## Rattus norvegicus Urgcp (Upregulator of cell proliferation)

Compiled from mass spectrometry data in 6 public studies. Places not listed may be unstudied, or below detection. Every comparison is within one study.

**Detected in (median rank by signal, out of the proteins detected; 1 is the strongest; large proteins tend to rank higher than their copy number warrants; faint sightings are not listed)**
INS-1E cells | no. 1900 of 10000 (1 study)
PC12 cells | no. 1700 of 3900 (1 study)
frontal cortex | no. 3200 of 6700 (1 study)
heart | no. 3400 of 6500 (2 studies, 2700 to 4200)

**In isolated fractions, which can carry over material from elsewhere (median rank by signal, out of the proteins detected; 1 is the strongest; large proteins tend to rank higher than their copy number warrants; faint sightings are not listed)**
INS-1E cells, cytoplasm | no. 880 of 6800 (1 study)

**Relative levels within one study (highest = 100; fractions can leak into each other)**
fractions of INS-1E cells: cytoplasm 100, whole 32, nucleus 10, membranes 6

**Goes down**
rat INS-1E insulinoma cells; thapsigargin 200 nM (24 h) vs untreated: 1.3-fold (n=2)

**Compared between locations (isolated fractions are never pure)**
Rattus norvegicus INS-1E cells; cytoplasm vs total lysate: 2.4-fold higher (n=3)
Rattus norvegicus INS-1E cells; membrane fraction vs total lysate: 5.9-fold lower (n=3)
Rattus norvegicus INS-1E cells; nucleus vs total lysate: 3.3-fold lower (n=3)